## SMARCD2, SWI/SNF-related matrix-associated actin-dependent regulator of chromatin subfamily D member 2 in Homo sapiens [Q92925] (entries 1 to 230 of 691)

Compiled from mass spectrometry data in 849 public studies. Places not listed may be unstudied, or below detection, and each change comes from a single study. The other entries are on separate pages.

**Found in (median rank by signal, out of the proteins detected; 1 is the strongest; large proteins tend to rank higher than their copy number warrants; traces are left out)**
• OPM-2 cells | #670 of 8100 (1 study)
• SEM cells | #690 of 8100 (1 study)
• LP-1 cells | #700 of 8100 (1 study)
• peripheral blood leukocytes | #570 of 4100 (1 study)
• acute myeloid leukemia cells | #700 of 4300 (1 study)
• OCI-Ly1 cells | #970 of 7900 (1 study)
• fibroblasts (Homo sapiens with Human betaherpesvirus 5) | #930 of 6900 (1 study)
• RS4;11 cells | #860 of 5800 (1 study)
• peripheral blood AML blasts | #840 of 5500 (1 study)
• skin tumor | #930 of 6500 (1 study)
• CD34+ hematopoietic stem/progenitor cells | #1000 of 7000 (1 study)
• N/TERT-1 keratinocytes | #1000 of 6900 (1 study)
• peripheral blood leukemia cells | #970 of 5600 (3 studies, 870 to 1000)
• AML blasts | #960 of 5000 (1 study)
• Kasumi-1 cells | #910 of 4500 (3 studies, 700 to 1200)
• colon organoids | #1200 of 7500 (1 study)
• CD4+ T cells | #1200 of 7700 (3 studies, 1200 to 2100)
• PL-21 cells | #1100 of 5700 (1 study)
• EOL-1 cells | #1100 of 5900 (1 study)
• KBM-7 cells | #1300 of 7500 (1 study)
• OCI-AML2 cells | #1100 of 5200 (2 studies, 870 to 1300)
• T-ALL cells | #1000 of 4800 (2 studies, 1000 to 1100)
• AML cells | #1200 of 5800 (4 studies, 1100 to 2800)
• EBC-1 cells | #1300 of 7100 (1 study)
• SaOS-2 cells | #1300 of 7000 (1 study)
• VCaP cells | #1200 of 6300 (2 studies, 1100 to 1300)
• K029A cells | #1300 of 6600 (1 study)
• ME-1 cells | #1200 of 5800 (1 study)
• WaGa cells (Homo sapiens with Merkel cell polyomavirus) | #1000 of 4200 (1 study)
• CD34+ bone marrow cells | #1000 of 4100 (1 study)
• ML-2 cells | #1200 of 5800 (1 study)
• KYSE-270 cells | #1500 of 8300 (1 study)
• 1321N1 cells | #1700 of 11000 (1 study)
• Flp-In T-REx 293 cells | #1500 of 8300 (1 study)
• THP-1 cells (Homo sapiens with Semliki Forest virus) | #1200 of 4900 (1 study)
• OCI-AML3 cells | #1100 of 4300 (3 studies, 730 to 1500)
• JeKo-1 cells | #1200 of 5500 (1 study)
• embryonic stem cells | #1400 of 7100 (6 studies, 1300 to 2800)
• PEO1 cells | #1300 of 6300 (1 study)
• OCI-AML5 cells | #1300 of 5900 (1 study)
• LS180 cells | #1800 of 11000 (1 study)
• Mono-Mac-6 cells | #1300 of 6000 (1 study)
• heart left ventricle | #1300 of 5500 (1 study)
• leukemic stem/progenitor cells | #1500 of 7800 (1 study)
• KG-1 cells | #1400 of 6000 (1 study)
• PLB-985 cells | #1300 of 5900 (1 study)
• NALM-6 cells | #1600 of 8100 (1 study)
• SIG-M5 cells | #1300 of 5800 (1 study)
• mobilized peripheral blood CD34+ cells | #1600 of 8300 (1 study)
• cultured cancer cells | #1600 of 8300 (1 study)
• SU.86.86 cells | #1600 of 7900 (1 study)
• BT-20 cells | #1600 of 8100 (1 study)
• ERα-CALUX cells | #1200 of 4700 (1 study)
• MM6 cells | #1400 of 5900 (1 study)
• SKM-1 cells | #1400 of 6000 (1 study)
• UT-7 cells | #1400 of 5900 (1 study)
• P12-ICHIKAWA cells | #1100 of 3300 (1 study)
• U937 cells | #1400 of 5800 (5 studies, 1200 to 1900)
• JJN-3 cells | #1700 of 8400 (1 study)
• 451Lu cells | #1200 of 4000 (1 study)
• TIG-3 cells | #1500 of 6700 (1 study)
• cultured breast cell line | #1600 of 6900 (1 study)
• NCI-H660 cells | #1800 of 9500 (1 study)
• NB4 cells | #1300 of 4900 (2 studies, 1300 to 1400)
• SF188 cells | #1000 of 2800 (1 study)
• HEL cells | #1400 of 5500 (1 study)
• HEL92.1.7 cells | #1500 of 5800 (1 study)
• PeTa cells | #1200 of 3700 (1 study)
• peripheral blood mononuclear cells | #1500 of 6100 (4 studies, 920 to 2600)
• pancreas | #1500 of 6200 (3 studies, 1400 to 4100)
• QBI-293 cells | #1600 of 7000 (1 study)
• stem cell-derived cerebral organoids | #1500 of 5600 (1 study)
• gastric cancer cell lines | #1700 of 7500 (1 study)
• MOLT-16 cells | #1100 of 3400 (1 study)
• U1 cells (Homo sapiens with Human immunodeficiency virus 1) | #1600 of 6400 (1 study)
• monocytes (Homo sapiens with Zika virus) | #1100 of 2800 (1 study)
• KARPAS-45 cells | #1200 of 3400 (1 study)
• TT cells | #1800 of 8100 (1 study)
• HaCaT cells (Homo sapiens with Human alphaherpesvirus 1) | #1500 of 5800 (1 study)
• naive B cells | #1200 of 3300 (2 studies, 1000 to 1300)
• PEER cells | #1200 of 3400 (1 study)
• MD55A3 cells | #1800 of 7700 (1 study)
• SET-2 cells | #1600 of 5900 (1 study)
• B cells | #1100 of 2900 (3 studies, 660 to 1200)
• KG-1a cells | #1600 of 6000 (1 study)
• Ramos cells | #1500 of 5500 (4 studies, 1300 to 1900)
• MCF-7 cells | #1600 of 5900 (23 studies, middle half 1400 to 2200)
• prostate cancer organoids | #1800 of 7100 (1 study)
• H441 cells | #1800 of 7600 (3 studies, 1500 to 2700)
• naive T cells | #1500 of 5400 (1 study)
• SD-1 cells | #1600 of 5700 (1 study)
• LOUCY cells | #1300 of 3600 (1 study)
• thymus | #1200 of 3100 (1 study)
• cervical squamous cell carcinoma cells | #1700 of 6300 (1 study)
• Merkel cell carcinoma xenograft tumor (Homo sapiens with Mus musculus) | #2200 of 11000 (1 study)
• D283 Med cells | #2100 of 9600 (1 study)
• THP-1 cells | #1500 of 4800 (17 studies, middle half 1200 to 1900)
• RPMI-8226 cells | #1700 of 6200 (2 studies, 1600 to 1800)
• SCaBER cells | #1600 of 5400 (1 study)
• MV4-11 cells | #1700 of 6300 (6 studies, 700 to 2000)
• ALL-SIL cells | #1200 of 3300 (1 study)
• MM.1S cells | #1600 of 5600 (8 studies, middle half 1400 to 1900)
• monocytes | #1200 of 2800 (3 studies, 1100 to 1200)
• CCRF-CEM cells | #1300 of 3600 (1 study)
• MKL-1 cells (Homo sapiens with Merkel cell polyomavirus) | #1400 of 3900 (1 study)
• HFFF-TERT fibroblasts (Homo sapiens with human cytomegalovirus) | #1700 of 5800 (1 study)
• OVCAR-8 cells | #1800 of 6300 (2 studies, 1400 to 2100)
• NCI-H929 cells | #2000 of 8500 (1 study)
• SK-MEL-28 cells | #2300 of 11000 (1 study)
• LNCaP AI cells | #1800 of 6700 (1 study)
• pelvis bone marrow | #1700 of 5500 (1 study)
• B-ALL cells | #960 of 1800 (1 study)
• transplanted colon organoids | #1600 of 4700 (1 study)
• memory T cells | #1700 of 5500 (1 study)
• patient-derived tumoroids | #1800 of 6600 (1 study)
• lymphoblastoid cells | #1400 of 3600 (2 studies, 920 to 1800)
• hESC-derived organoids | #1900 of 7200 (1 study)
• intermediate monocytes | #1500 of 4100 (1 study)
• MEG-01 cells | #2000 of 7300 (2 studies, 1700 to 2200)
• HSB-2 cells | #1300 of 3300 (1 study)
• Burkitt lymphoma tumor | #1600 of 4900 (1 study)
• NBL-S cells | #1500 of 3900 (1 study)
• breast tumor | #1600 of 4700 (4 studies, 670 to 2000)
• CD8+ T cells | #1100 of 2400 (2 studies, 1100 to 1200)
• iPSC-derived cardiomyocytes | #1900 of 6500 (3 studies, 1700 to 3100)
• BE(2)-C cells | #1700 of 5400 (2 studies, 1400 to 2100)
• CD8+ CAR-T cells | #1900 of 6400 (1 study)
• prostate cancer cells | #2000 of 7100 (3 studies, 1100 to 3600)
• MOLM-13 cells | #1700 of 4800 (4 studies, 910 to 2600)
• fibroblasts (Homo sapiens with human cytomegalovirus) | #1900 of 6600 (1 study)
• skull bone marrow | #1600 of 4300 (1 study)
• giant cell tumor of bone cells | #2000 of 7000 (1 study)
• BT-549 cells | #2000 of 7000 (3 studies, 1700 to 3100)
• Calu-3 cells (Homo sapiens with Severe acute respiratory syndrome coronavirus 2) | #2100 of 7400 (3 studies, 2000 to 3400)
• Hs 578T cells | #1800 of 5600 (2 studies, 1600 to 2000)
• induced pluripotent stem cells | #2100 of 7500 (16 studies, middle half 1800 to 2600)
• RERF-LC-KJ cells | #1400 of 3300 (1 study)
• A431 cells | #2200 of 7900 (3 studies, 2100 to 2400)
• HEK293 cells | #2000 of 6800 (36 studies, middle half 1700 to 2600)
• HCT116 cells | #1800 of 5600 (30 studies, middle half 1600 to 2100)
• RC-K8 cells | #2200 of 7800 (1 study)
• LM3 cells | #1800 of 5300 (1 study)
• bone marrow leukemic blasts | #1100 of 2200 (1 study)
• HaCaT cells | #1900 of 5800 (5 studies, 1500 to 2400)
• conventional CD4+ T cells | #1300 of 3000 (1 study)
• HL-60 cells | #1800 of 5400 (5 studies, 1200 to 2100)
• SW620 cells | #2000 of 6700 (4 studies, 1500 to 2500)
• SH-SY5Y cells | #2200 of 7500 (13 studies, middle half 2000 to 2600)
• LX-2 cells | #2100 of 7300 (2 studies, 1500 to 2700)
• pelvis | #1800 of 5400 (1 study)
• neutrophils | #1800 of 5000 (1 study)
• induced regulatory T cells | #1500 of 3500 (1 study)
• breast | #1900 of 5900 (1 study)
• 22Rv1 cells | #1800 of 5200 (7 studies, 1100 to 2600)
• adrenal gland | #2000 of 6300 (1 study)
• epidermis | #1300 of 2600 (1 study)
• HPB-ALL cells | #1400 of 3200 (1 study)
• KMS-34 cells | #1700 of 4700 (1 study)
• vertebra bone marrow | #1900 of 5400 (1 study)
• H460 cells | #2100 of 6500 (1 study)
• LS1034 cells | #2300 of 7900 (1 study)
• Jurkat cells | #2000 of 6300 (16 studies, middle half 1500 to 2300)
• THP-1 macrophages | #1900 of 5500 (6 studies, 1500 to 3400)
• OVCAR-3 cells | #2400 of 8700 (2 studies, 1400 to 3400)
• MDA-MB-468 cells | #2100 of 6700 (3 studies, 1600 to 2900)
• HMy2.C1R cells | #2300 of 7700 (1 study)
• prostate tumor xenograft | #1000 of 1500 (1 study)
• DU145 cells | #2100 of 6200 (2 studies, 1400 to 2700)
• ACH-3P cells | #1300 of 2600 (1 study)
• vertebra | #2000 of 5700 (1 study)
• PC-3 cells | #2000 of 5800 (8 studies, middle half 1800 to 3000)
• U-87 MG cells | #2300 of 7400 (3 studies, 2100 to 3500)
• U2OS cells | #1900 of 5400 (17 studies, middle half 1700 to 2600)
• adipose tissue mast cells | #1400 of 3000 (1 study)
• fibroblasts | #2300 of 7300 (3 studies, 1400 to 2700)
• HLE-B3 cells | #1800 of 4600 (1 study)
• Huh7 cells (Homo sapiens with MERS coronavirus) | #2200 of 6900 (1 study)
• exocrine pancreas | #2200 of 6700 (1 study)
• coronary artery smooth muscle cells | #1700 of 3800 (1 study)
• regulatory T cells | #1500 of 3100 (1 study)
• K562 cells | #2100 of 6100 (21 studies, middle half 1800 to 2600)
• skin fibroblasts | #2200 of 6500 (2 studies, 1800 to 2500)
• pancreatic islets | #2100 of 5800 (2 studies, 1900 to 2200)
• A549 cells (Homo sapiens with Human adenovirus C serotype 5) | #2000 of 5600 (1 study)
• SW480 cells | #2300 of 6900 (7 studies, 1800 to 3700)
• activated CD4+ T cells | #1600 of 3400 (1 study)
• SK-N-BE(2) cells (Homo sapiens with Human alphaherpesvirus 3) | #2100 of 5600 (1 study)
• HPAC cells | #2200 of 6100 (1 study)
• A549 cells (Homo sapiens with Influenza A virus) | #2300 of 7100 (4 studies, 2100 to 3700)
• SW1463 cells | #2600 of 8600 (1 study)
• SCC13 cells | #1900 of 4400 (1 study)
• Patu-T cells | #1500 of 2800 (1 study)
• ovarian tumor | #2400 of 7300 (3 studies, 2000 to 2600)
• NCI-H1568 cells | #2400 of 7200 (1 study)
• T-REx-293 cells | #2400 of 7100 (2 studies, 2200 to 2500)
• NLF cells | #1700 of 3600 (1 study)
• HT-29 cells | #2400 of 7100 (6 studies, 1300 to 3200)
• GP2d cells | #2200 of 6200 (1 study)
• 293T cells | #2500 of 7600 (1 study)
• colon goblet cells | #2300 of 6800 (1 study)
• C-28/I2 cells | #1800 of 3800 (1 study)
• blood neutrophils | #1800 of 3900 (6 studies, 1600 to 2200)
• CD4+ CAR-T cells | #2000 of 5100 (1 study)
• OECM-1 cells | #2300 of 6700 (1 study)
• organotypic epidermis | #2400 of 6700 (1 study)
• colorectal adenoma | #2100 of 5200 (2 studies, 1400 to 2700)
• melanoma | #2500 of 7300 (3 studies, 2200 to 3300)
• Flp-In 293 cells | #2500 of 7700 (1 study)
• T cells | #1800 of 3900 (6 studies, 1100 to 2000)
• bladder cancer cell lines | #2000 of 4900 (1 study)
• KM12SM cells | #2400 of 6700 (1 study)
• CD3+ T cells | #1600 of 3100 (1 study)
• valve interstitial cells | #2500 of 7600 (1 study)
• Huh7 cells (Homo sapiens with SARS coronavirus) | #2300 of 6500 (1 study)
• A-498 cells | #2500 of 7400 (1 study)
• PNT1A cells | #2100 of 5300 (1 study)
• SK-N-BE(2) cells | #2400 of 6600 (2 studies, 1700 to 3000)
• MOLT-4 cells | #2200 of 5600 (2 studies, 2100 to 2300)
• COR-L24 cells | #2700 of 8500 (1 study)
• Calu-3 cells | #2500 of 7400 (2 studies, 1700 to 3400)
• skull | #1900 of 4200 (2 studies, 1800 to 2000)
• 293T cells (Homo sapiens with Severe acute respiratory syndrome coronavirus 2) | #2600 of 7600 (1 study)
• KM12 cells | #2400 of 6700 (1 study)
• SUP-T1 cells | #1600 of 3100 (1 study)
• HCCLM3 cells | #2300 of 5800 (1 study)
• OV231 cells | #2500 of 7200 (1 study)
• EA.hy926 cells | #2600 of 7900 (2 studies, 2300 to 3000)
• brain endothelial cells | #2700 of 8500 (1 study)
• Huh7 cells (Homo sapiens with Severe acute respiratory syndrome coronavirus 2) | #2600 of 7600 (1 study)
• SNU-423 cells | #2400 of 6600 (1 study)